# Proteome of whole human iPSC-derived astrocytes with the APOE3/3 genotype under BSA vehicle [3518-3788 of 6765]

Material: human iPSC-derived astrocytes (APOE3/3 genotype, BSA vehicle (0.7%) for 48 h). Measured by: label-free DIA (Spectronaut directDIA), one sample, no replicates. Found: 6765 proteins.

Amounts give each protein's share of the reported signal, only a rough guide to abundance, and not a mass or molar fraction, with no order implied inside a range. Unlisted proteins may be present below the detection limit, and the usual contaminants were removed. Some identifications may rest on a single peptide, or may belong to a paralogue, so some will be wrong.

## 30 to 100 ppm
Gene,Protein
AAMP,Angio-associated migratory cell protein
ABHD14B,Putative protein-lysine deacylase ABHD14B
ABR,Active breakpoint cluster region-related protein
ACTN3,Alpha-actinin-3
ACTR10,Actin-related protein 10
ADAMTS16,A disintegrin and metalloproteinase with thrombospondin motifs 16
AKAP13,A-kinase anchor protein 13
ANGPTL2,Angiopoietin-related protein 2
AP1S2,AP-1 complex subunit sigma-2
APOBEC3C,DNA dC->dU-editing enzyme APOBEC-3C
ARAP3,"Arf-GAP with Rho-GAP domain, ANK repeat and PH domain-containing protein 3"
ARID2,AT-rich interactive domain-containing protein 2
ARMC8,Armadillo repeat-containing protein 8
ARSD,Arylsulfatase D
ASH2L,Set1/Ash2 histone methyltransferase complex subunit ASH2
ATF7IP,Activating transcription factor 7-interacting protein 1
ATP6AP2,Renin receptor
B3GALT6,"Beta-1,3-galactosyltransferase 6"
BANF1,Barrier-to-autointegration factor
BCKDK,Branched-chain alpha-ketoacid dehydrogenase kinase
BLMH,Bleomycin hydrolase
BLTP1,Bridge-like lipid transfer protein family member 1
BTF3,Transcription factor BTF3
BUB3,Mitotic checkpoint protein BUB3
CARD19,Caspase recruitment domain-containing protein 19
CCDC93,Coiled-coil domain-containing protein 93
CD55,Complement decay-accelerating factor
CDKAL1,Threonylcarbamoyladenosine tRNA methylthiotransferase
CDR2L,Cerebellar degeneration-related protein 2-like
CHMP6,Charged multivesicular body protein 6
CHST3,Carbohydrate sulfotransferase 3
CILP2,Cartilage intermediate layer protein 2
CLDND1,Claudin domain-containing protein 1
CLTB,Clathrin light chain B
CNN1,Calponin-1
COA3,"Cytochrome c oxidase assembly factor 3 homolog, mitochondrial"
COG6,Conserved oligomeric Golgi complex subunit 6
COPZ2,Coatomer subunit zeta-2
COQ6,"Ubiquinone biosynthesis monooxygenase COQ6, mitochondrial"
COX5A,"Cytochrome c oxidase subunit 5A, mitochondrial"
COX6A1,"Cytochrome c oxidase subunit 6A1, mitochondrial"
COX7A2L,"Cytochrome c oxidase subunit 7A2-like, mitochondrial"
CTHRC1,Collagen triple helix repeat-containing protein 1
CTPS2,CTP synthase 2
CUL5,Cullin-5
CYTH1,Cytohesin-1
DAGLB,Diacylglycerol lipase-beta
DCAF13,DDB1- and CUL4-associated factor 13
DCAF7,DDB1- and CUL4-associated factor 7
DCN,Decorin
DDAH2,Putative hydrolase DDAH2
DDX51,ATP-dependent RNA helicase DDX51
DEK,Protein DEK
DHRSX,Polyprenol dehydrogenase
DIP2A,Disco-interacting protein 2 homolog A
DNM1,Dynamin-1
DPP4,Dipeptidyl peptidase 4
DRG1,Developmentally-regulated GTP-binding protein 1
EIF5,Eukaryotic translation initiation factor 5
ELMO2,Engulfment and cell motility protein 2
ELOC,Elongin-C
ENAH,Protein enabled homolog
EP300,Histone acetyltransferase p300
EPS8,Epidermal growth factor receptor kinase substrate 8
EXOC8,Exocyst complex component 8
EXOSC2,Exosome complex component RRP4
FAM91A1,Protein FAM91A1
FARS2,"Phenylalanine--tRNA ligase, mitochondrial"
FLRT2,Leucine-rich repeat transmembrane protein FLRT2
GCC2,GRIP and coiled-coil domain-containing protein 2
GGT5,Glutathione hydrolase 5 proenzyme
GLUL,Glutamine synthetase
GOLGB1,Golgin subfamily B member 1
GPD1L,Glycerol-3-phosphate dehydrogenase 1-like protein
GPX3,Glutathione peroxidase 3
GSTM2,Glutathione S-transferase Mu 2
HERC4,Probable E3 ubiquitin-protein ligase HERC4
HLA-F,"HLA class I histocompatibility antigen, alpha chain F"
HNRNPLL,Heterogeneous nuclear ribonucleoprotein L-like
HSPA13,Heat shock 70 kDa protein 13
IFT27,Intraflagellar transport protein 27 homolog
INS-IGF2/INS,"Insulin, isoform 2"
INTS13,Integrator complex subunit 13
IPO8,Importin-8
IRF2BPL,Probable E3 ubiquitin-protein ligase IRF2BPL
ISOC1,Isochorismatase domain-containing protein 1
ITGA2,Integrin alpha-2
KDELR2,ER lumen protein-retaining receptor 2
KIAA2013,Uncharacterized protein KIAA2013
KRR1,KRR1 small subunit processome component homolog
LIN7A,Protein lin-7 homolog A
LPIN1,Phosphatidate phosphatase LPIN1
MAP4K4,Mitogen-activated protein kinase kinase kinase kinase 4
MAPRE1,Microtubule-associated protein RP/EB family member 1
MBNL2,Muscleblind-like protein 2
MFAP1,Microfibrillar-associated protein 1
MIA2,Melanoma inhibitory activity protein 2
MIA3,Transport and Golgi organization protein 1 homolog
MICU2,"Calcium uptake protein 2, mitochondrial"
MIDEAS,Mitotic deacetylase-associated SANT domain protein
MPI,Mannose-6-phosphate isomerase
MPST,3-mercaptopyruvate sulfurtransferase
MRRF,"Ribosome-recycling factor, mitochondrial"
MYH14,Myosin-14
MYL6B,Myosin light chain 6B
MYORG,Myogenesis-regulating glycosidase
NAA35,"N-alpha-acetyltransferase 35, NatC auxiliary subunit"
NAB2,NGFI-A-binding protein 2
NAXD,ATP-dependent (S)-NAD(P)H-hydrate dehydratase
NELFA,Negative elongation factor A
NFXL1,NF-X1-type zinc finger protein NFXL1
NGDN,Neuroguidin
NOP16,Nucleolar protein 16
NRBP1,Nuclear receptor-binding protein
NUBP2,Cytosolic Fe-S cluster assembly factor NUBP2
NUP85,Nuclear pore complex protein Nup85
NVL,Nuclear valosin-containing protein-like
OGFOD3,2-oxoglutarate and iron-dependent oxygenase domain-containing protein 3
OLFML2A,Olfactomedin-like protein 2A
OSBPL3,Oxysterol-binding protein-related protein 3
PAK4,Serine/threonine-protein kinase PAK 4
PARS2,"Probable proline--tRNA ligase, mitochondrial"
PDCD5,Programmed cell death protein 5
PDGFRB,Platelet-derived growth factor receptor beta
PDLIM2,PDZ and LIM domain protein 2
PEX3,Peroxisomal biogenesis factor 3
PEX6,Peroxisomal ATPase PEX6
PHKB,Phosphorylase b kinase regulatory subunit beta
PIK3R4,Phosphoinositide 3-kinase regulatory subunit 4
PIP4K2C,Phosphatidylinositol 5-phosphate 4-kinase type-2 gamma
PIP4P2,"Type 2 phosphatidylinositol 4,5-bisphosphate 4-phosphatase"
PIP5K1A,Phosphatidylinositol 4-phosphate 5-kinase type-1 alpha
PLAUR,Urokinase plasminogen activator surface receptor
PLD1,Phospholipase D1
PLPBP,Pyridoxal phosphate homeostasis protein
PNKD,Probable thioesterase PNKD
PPP4R2,Serine/threonine-protein phosphatase 4 regulatory subunit 2
PREP,Prolyl endopeptidase
PRPF38B,Pre-mRNA-splicing factor 38B
PWP2,Periodic tryptophan protein 2 homolog
RAB11FIP1,Rab11 family-interacting protein 1
RAC3,Ras-related C3 botulinum toxin substrate 3
RAPGEF6,Rap guanine nucleotide exchange factor 6
RBM15,RNA-binding protein 15
RCC1L,RCC1-like G exchanging factor-like protein
REEP2,Receptor expression-enhancing protein 2
REEP6,Receptor expression-enhancing protein 6
RFC4,Replication factor C subunit 4
RIPK1,Receptor-interacting serine/threonine-protein kinase 1
RNF40,E3 ubiquitin-protein ligase BRE1B
S100A4,Protein S100-A4
SCAP,Sterol regulatory element-binding protein cleavage-activating protein
SDSL,Serine dehydratase-like
SEC24A,Protein transport protein Sec24A
SEPTIN10,Septin-10
SIX4,Homeobox protein SIX4
SLC1A4,Neutral amino acid transporter A
SLC25A21,Mitochondrial 2-oxodicarboxylate carrier
SLC25A46,Mitochondrial outer membrane protein SLC25A46
SLC39A10,Zinc transporter ZIP10
SLC9A6,Sodium/hydrogen exchanger 6
SLFN14,Protein SLFN14
SLITRK3,SLIT and NTRK-like protein 3
SLK,STE20-like serine/threonine-protein kinase
SMNDC1,Survival of motor neuron-related-splicing factor 30
SNAPIN,SNARE-associated protein Snapin
SNRPB2,U2 small nuclear ribonucleoprotein B''
SNX1,Sorting nexin-1
SNX13,Sorting nexin-13
SNX21,Sorting nexin-21
SPINT1,Kunitz-type protease inhibitor 1
SQLE,Squalene monooxygenase
SRP68,Signal recognition particle subunit SRP68
STAT6,Signal transducer and activator of transcription 6
STEAP2,Metalloreductase STEAP2
STK11IP,Serine/threonine-protein kinase 11-interacting protein
STK24,Serine/threonine-protein kinase 24
STS,Steryl-sulfatase
STX4,Syntaxin-4
SUMO3,Small ubiquitin-related modifier 3
SYNC,Syncoilin
SYNPO2,Synaptopodin-2
SZT2,KICSTOR complex protein SZT2
TACC1,Transforming acidic coiled-coil-containing protein 1
TASOR,Protein TASOR
TBC1D1,TBC1 domain family member 1
TCN2,Transcobalamin-2
TFEC,Transcription factor EC
TGFB1I1,Transforming growth factor beta-1-induced transcript 1 protein
THOC1,THO complex subunit 1
THYN1,Thymocyte nuclear protein 1
TMEM120B,Transmembrane protein 120B
TMEM19,Transmembrane protein 19
TMEM200A,Transmembrane protein 200A
TMEM230,Transmembrane protein 230
TMEM263,Transmembrane protein 263
TMX2,Thioredoxin-related transmembrane protein 2
TOPBP1,DNA topoisomerase 2-binding protein 1
TOR2A,Torsin-2A
TSNAX,Translin-associated protein X
TWSG1,Twisted gastrulation protein homolog 1
TXNRD2,"Thioredoxin reductase 2, mitochondrial"
UNG,Uracil-DNA glycosylase
USP7,Ubiquitin carboxyl-terminal hydrolase 7
UTP4,U3 small nucleolar RNA-associated protein 4 homolog
VAC14,Protein VAC14 homolog
VASP,Vasodilator-stimulated phosphoprotein
VAV3,Guanine nucleotide exchange factor VAV3
VIPAS39,Spermatogenesis-defective protein 39 homolog
VLDLR,Very low-density lipoprotein receptor
VPS13C,Intermembrane lipid transfer protein VPS13C
VTI1B,Vesicle transport through interaction with t-SNAREs homolog 1B
WASHC4,WASH complex subunit 4
WBP2,WW domain-binding protein 2
WDR33,pre-mRNA 3' end processing protein WDR33
WRNIP1,ATPase WRNIP1
XPO7,Exportin-7
ZFR,Zinc finger RNA-binding protein
ZNF326,DBIRD complex subunit ZNF326
ZNF717,Zinc finger protein 717

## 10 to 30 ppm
Symbol,Protein name
APPL2,DCC-interacting protein 13-beta
ARHGAP18,Rho GTPase-activating protein 18
ARMC6,Armadillo repeat-containing protein 6
ATP6V1F,V-type proton ATPase subunit F
BRI3BP,BRI3-binding protein
CBX1,Chromobox protein homolog 1
DCTN2,Dynactin subunit 2
DDR2,Discoidin domain-containing receptor 2
DDX54,ATP-dependent RNA helicase DDX54
DPY19L4,Probable C-mannosyltransferase DPY19L4
DTX3L,E3 ubiquitin-protein ligase DTX3L
FAM185A,Protein FAM185A
FAM20B,Glycosaminoglycan xylosylkinase
FGGY,FGGY carbohydrate kinase domain-containing protein
FZD6,Frizzled-6
GEMIN4,Gem-associated protein 4
GRAMD1A,Protein Aster-A
HAPLN1,Hyaluronan and proteoglycan link protein 1
HS1BP3,HCLS1-binding protein 3
HSPH1,Heat shock protein 105 kDa
JAGN1,Protein jagunal homolog 1
KIF26B,Kinesin-like protein KIF26B
MPV17L2,Mpv17-like protein 2
MRPS18A,Large ribosomal subunit protein mL66
NIFK,MKI67 FHA domain-interacting nucleolar phosphoprotein
NUDT4,Diphosphoinositol polyphosphate phosphohydrolase 2
NUDT9,"ADP-ribose pyrophosphatase, mitochondrial"
ORC3,Origin recognition complex subunit 3
PCDHGA10,Protocadherin gamma-A10
PEPD,Xaa-Pro dipeptidase
PHLDB1,Pleckstrin homology-like domain family B member 1
PIK3R1,Phosphatidylinositol 3-kinase regulatory subunit alpha
POLR3A,DNA-directed RNA polymerase III subunit RPC1
PPIH,Peptidyl-prolyl cis-trans isomerase H
PRRC1,Protein PRRC1
PTPRK,Receptor-type tyrosine-protein phosphatase kappa
RAP1GDS1,Rap1 GTPase-GDP dissociation stimulator 1
REPS1,RalBP1-associated Eps domain-containing protein 1
SDC3,Syndecan-3
SLC16A2,Monocarboxylate transporter 8
SPG21,Maspardin
SPTBN2,"Spectrin beta chain, non-erythrocytic 2"
SREK1,Splicing regulatory glutamine/lysine-rich protein 1
STRN3,Striatin-3
TIMP2,Metalloproteinase inhibitor 2
TMBIM6,Bax inhibitor 1
TMED3,Transmembrane emp24 domain-containing protein 3
UAP1,UDP-N-acetylhexosamine pyrophosphorylase
VPS26C,Vacuolar protein sorting-associated protein 26C
WASF2,Actin-binding protein WASF2
WDR26,WD repeat-containing protein 26